**SAG101-YFP co-immunoprecipitation from immune-activated Arabidopsis thaliana rosette leaves, compared with YFP alone**

SAG101 is a lipase-like protein that forms a heterodimer with EDS1. This dimer works with NRG1-family helper NLRs to promote host cell death during effector-triggered immunity. Leaves were infiltrated with Pseudomonas fluorescens Pf0-1 delivering the effector AvrRps4 and collected 6 hours later. SAG101-YFP, expressed from its native promoter in a pad4 sag101 double mutant, was captured on GFP-trap beads and compared with free YFP expressed from the 35S promoter in Col-0.

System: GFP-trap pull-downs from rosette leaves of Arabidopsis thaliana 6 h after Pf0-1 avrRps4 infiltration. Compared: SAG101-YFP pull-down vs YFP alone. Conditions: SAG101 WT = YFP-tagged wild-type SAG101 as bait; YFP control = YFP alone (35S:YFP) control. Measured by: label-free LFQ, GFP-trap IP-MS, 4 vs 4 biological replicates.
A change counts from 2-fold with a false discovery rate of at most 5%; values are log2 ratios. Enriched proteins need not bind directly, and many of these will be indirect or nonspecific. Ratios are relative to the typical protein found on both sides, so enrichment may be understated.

Of 845 proteins compared, 113 were enriched.

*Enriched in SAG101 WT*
• At5g66890, Probable disease resistance protein At5g66890 [+14.2, 4/4 agree]
• SAG101, Senescence-associated carboxylesterase 101 [+8.6, 4/4 agree]
• EDS1, Protein EDS1 [+7.9, 4/4 agree]
• MMT1, Methionine S-methyltransferase [+4.9, 4/4 agree]
• PSAK, Photosystem I reaction center subunit psaK, chloroplastic [+3.9, 4/4 agree]
• LHCB1.3, Chlorophyll a-b binding protein 1, chloroplastic [+3.5, 4/4 agree]
• ASPG1, Protein ASPARTIC PROTEASE IN GUARD CELL 1 [+3.4, 4/4 agree]
• RER4, Protein RETICULATA-RELATED 4, chloroplastic [+3.2, 4/4 agree]
• CPN60A1, Chaperonin 60 subunit alpha 1, chloroplastic [+3.1, 4/4 agree]
• ndhH, NAD(P)H-quinone oxidoreductase subunit H, chloroplastic [+3.1, 4/4 agree]
• At1g73110, P-loop containing nucleoside triphosphate hydrolases superfamily protein [+3.1, 4/4 agree]
• CPN60B1, Chaperonin 60 subunit beta 1, chloroplastic [+3.0, 4/4 agree]
• ATPD, ATP synthase subunit delta, chloroplastic [+3.0, 4/4 agree]
• OST48, Dolichyl-diphosphooligosaccharide--protein glycosyltransferase 48 kDa subunit [+2.7, 4/4 agree]
• HSP90-1, Heat shock protein 90-1 [+2.6, 4/4 agree]
• PLC2, Phosphoinositide phospholipase C 2 [+2.6, 4/4 agree]
• At4g32260, ATPase, F0 complex, subunit B/B, bacterial/chloroplast [+2.5, 4/4 agree]
• atpB, ATP synthase subunit beta, chloroplastic [+2.4, 4/4 agree]
• SPP2, Probable sucrose-phosphatase 2 [+2.4, 4/4 agree]
• atpF, ATP synthase subunit b, chloroplastic [+2.2, 4/4 agree]
• AT1G04530.1, Tetratricopeptide repeat (TPR)-like superfamily protein [+2.2, 4/4 agree]
• CDKA-1, Cyclin-dependent kinase A-1 [+2.0, 4/4 agree]
• LQY1, Protein disulfide-isomerase LQY1, chloroplastic [+2.0, 3/3 agree]
• PMD2, Peroxisomal and mitochondrial division factor 2 [+2.0, 4/4 agree]
• AT4G17140.1, pleckstrin homology (PH) domain-containing protein [+1.9, 4/4 agree]
• HSP90-6, Heat shock protein 90-6, mitochondrial [+1.9, 4/4 agree]
• At1g52360, Coatomer subunit beta'-2 [+1.9, 4/4 agree]
• AT1G80030, Molecular chaperone Hsp40/DnaJ family protein [+1.8, 4/4 agree]
• STR10, Rhodanese-like domain-containing protein 10 [+1.8, 4/4 agree]
• PHS1, Alpha-glucan phosphorylase 1 [+1.8, 4/4 agree]
• RPT2A/RPT2B, 26S proteasome regulatory subunit 4 homolog A [+1.8, 4/4 agree]
• AT3G29400.1, exocyst subunit exo70 family protein E1 [+1.8, 3/3 agree]
• EMB1467, NADH dehydrogenase [ubiquinone] iron-sulfur protein 1, mitochondrial [+1.8, 4/4 agree]
• ATPC1, ATP synthase gamma chain 1, chloroplastic [+1.7, 4/4 agree]
• CLB, Calcium-dependent lipid-binding protein [+1.7, 3/3 agree]
• ANN1, Annexin D1 [+1.7, 4/4 agree]
• PREP1, Presequence protease 1, chloroplastic/mitochondrial [+1.6, 4/4 agree]
• atpA, ATP synthase subunit alpha, chloroplastic [+1.6, 4/4 agree]
• accD, Acetyl-coenzyme A carboxylase carboxyl transferase subunit beta, chloroplastic [+1.6, 4/4 agree]
• BIG, Auxin transport protein BIG [+1.6, 4/4 agree]
• STR4, Rhodanese-like domain-containing protein 4, chloroplastic [+1.6, 4/4 agree]
• RPT5A/RPT5B, 26S proteasome regulatory subunit 6A homolog A [+1.6, 4/4 agree]
• CLPD, Chaperone protein ClpD, chloroplastic [+1.6, 4/4 agree]
• LHCB4.3, Chlorophyll a-b binding protein CP29.3, chloroplastic [+1.6, 4/4 agree]
• atpE, ATP synthase epsilon chain, chloroplastic [+1.5, 4/4 agree]
• PAT, Bifunctional aspartate aminotransferase and glutamate/aspartate-prephenate aminotransferase [+1.5, 4/4 agree]
• RIN1, RuvB-like protein 1 [+1.5, 3/3 agree]
• At1g62020, Coatomer subunit alpha-1 [+1.5, 4/4 agree]
• VEP1, 3-oxo-Delta(4,5)-steroid 5-beta-reductase [+1.5, 4/4 agree]
• ADR2, Disease resistance protein ADR2 [+1.4, 4/4 agree]
• At2g19940, Probable N-acetyl-gamma-glutamyl-phosphate reductase, chloroplastic [+1.4, 4/4 agree]
• AT5G35430.1, Tetratricopeptide repeat (TPR)-like superfamily protein [+1.4, 4/4 agree]
• LHCA4, Chlorophyll a-b binding protein 4, chloroplastic [+1.4, 4/4 agree]
• FKBP17-2, Peptidyl-prolyl cis-trans isomerase FKBP17-2, chloroplastic [+1.4, 4/4 agree]
• UCR1-1/UCR1-2, Cytochrome b-c1 complex subunit Rieske-1, mitochondrial [+1.4, 4/4 agree]
• AT5G66420, LOCATED IN: cellular_component unknown [+1.4, 4/4 agree]
• AT5G38660, acclimation of photosynthesis to environment [+1.4, 4/4 agree]
• petC, Cytochrome b6-f complex iron-sulfur subunit, chloroplastic [+1.4, 4/4 agree]
• PGK1, Phosphoglycerate kinase 1, chloroplastic [+1.4, 4/4 agree]
• SEC31B, Protein transport protein SEC31 homolog B [+1.4, 4/4 agree]
• TIC110, Protein TIC110, chloroplastic [+1.3, 4/4 agree]
• RPT6B/RPT6A, 26S proteasome regulatory subunit 8 homolog B [+1.3, 4/4 agree]
• RPT4B/RPT4A, 26S proteasome regulatory subunit S10B homolog B [+1.3, 4/4 agree]
• RPP8, Disease resistance protein RPP8 [+1.3, 4/4 agree]
• OHP2, Light-harvesting complex-like protein OHP2, chloroplastic [+1.3, 4/4 agree]
• PIP2-1, Aquaporin PIP2-1 [+1.3, 4/4 agree]
• ATPC, ATP synthase subunit gamma, mitochondrial [+1.3, 4/4 agree]
• PTI11, PTI1-like tyrosine-protein kinase 1 [+1.3, 4/4 agree]
• psbD, Photosystem II D2 protein [+1.3, 4/4 agree]
• AT5G55610, unknown protein [+1.2, 4/4 agree]
• PGRL1A, PGR5-like protein 1A, chloroplastic [+1.2, 4/4 agree]
• AT3G13060, evolutionarily conserved C-terminal region 5 [+1.2, 4/4 agree]
• BGLU26, Beta-glucosidase 26, peroxisomal [+1.2, 4/4 agree]
• At1g30630, Coatomer subunit epsilon-1 [+1.2, 4/4 agree]
• RPT1A, 26S proteasome regulatory subunit 7 homolog A [+1.2, 4/4 agree]
• HSP90-2/HSP90-3/HSP90-4, Heat shock protein 90-2 [+1.2, 4/4 agree]
• NOL, Chlorophyll(ide) b reductase NOL, chloroplastic [+1.2, 4/4 agree]
• GSA1, Glutamate-1-semialdehyde 2,1-aminomutase 1, chloroplastic [+1.2, 4/4 agree]
• GRF3, 14-3-3-like protein GF14 psi [+1.1, 4/4 agree]
• CUL1, Cullin-1 [+1.1, 4/4 agree]
• SVR3, Putative elongation factor TypA-like SVR3, chloroplastic [+1.1, 4/4 agree]
• LHCA2, Photosystem I chlorophyll a/b-binding protein 2, chloroplastic [+1.1, 4/4 agree]
• GRF6, 14-3-3-like protein G-BOX factor 14 lambda [+1.1, 4/4 agree]
• PDX2, Probable pyridoxal 5'-phosphate synthase subunit PDX2 [+1.1, 4/4 agree]
• At1g53240, Malate dehydrogenase 1, mitochondrial [+1.1, 4/4 agree]
• At4g31480, Coatomer subunit beta-1 [+1.1, 4/4 agree]
• LHCB3, Chlorophyll a-b binding protein 3, chloroplastic [+1.1, 4/4 agree]
• YMF19, ATP synthase protein YMF19 [+1.1, 4/4 agree]
• ARASP, Membrane metalloprotease ARASP, chloroplastic [+1.1, 4/4 agree]
• LHCB5, Chlorophyll a-b binding protein CP26, chloroplastic [+1.1, 4/4 agree]
• MSD1, Superoxide dismutase [Mn] 1, mitochondrial [+1.1, 4/4 agree]
• NADP-ME2, NADP-dependent malic enzyme 2 [+1.1, 4/4 agree]
• HSP90-5, Heat shock protein 90-5, chloroplastic [+1.0, 4/4 agree]
• At2g25520, Probable sugar phosphate/phosphate translocator At2g25520 [+1.0, 4/4 agree]
• CSP41B, Chloroplast stem-loop binding protein of 41 kDa b, chloroplastic [+1.0, 4/4 agree]

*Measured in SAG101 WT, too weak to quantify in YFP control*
• PSAO, Photosystem I subunit O [4/4 replicates]
• AT1G52510, alpha/beta-Hydrolases superfamily protein [4/4 replicates]
• PSAH2/PSAH1, Photosystem I reaction center subunit VI-2, chloroplastic [4/4 replicates]
• ASP1, Aspartate aminotransferase, mitochondrial [4/4 replicates]
• LHCA5, Photosystem I chlorophyll a/b-binding protein 5, chloroplastic [4/4 replicates]
• At5g66900, Probable disease resistance protein At5g66900 [4/4 replicates]
• ndhI, NAD(P)H-quinone oxidoreductase subunit I, chloroplastic [4/4 replicates]
• GRF2, 14-3-3-like protein GF14 omega [4/4 replicates]
• GSH2, Glutathione synthetase, chloroplastic [4/4 replicates]
• OR, Protein ORANGE, chloroplastic [4/4 replicates]
• FAX1, Protein FATTY ACID EXPORT 1, chloroplastic [4/4 replicates]
• VHA-E1, V-type proton ATPase subunit E1 [4/4 replicates]
• FLAP1, FLUCTUATING-LIGHT-ACCLIMATION protein 1, chloroplastic [4/4 replicates]
• VCL1, Protein VACUOLELESS1 [4/4 replicates]
• MKK2, Mitogen-activated protein kinase kinase 2 [4/4 replicates]
• ABC1K3, Protein ACTIVITY OF BC1 COMPLEX KINASE 3, chloroplastic [4/4 replicates]
• SS2, Starch synthase 2, chloroplastic/amyloplastic [4/4 replicates]
• GLUTRBP, Glutamyl-tRNA reductase-binding protein, chloroplastic [4/4 replicates]

EDS1 and the NRG1 helper NLR locus products At5g66890 and At5g66900 (NRG1.1) co-purify strongly with SAG101. Together they reflect the EDS1-SAG101-NRG1 module that forms in immune-activated tissue. Many chloroplast proteins (photosystem I subunits, ATP synthase, chaperonin 60) are also enriched and are likely abundant background binders.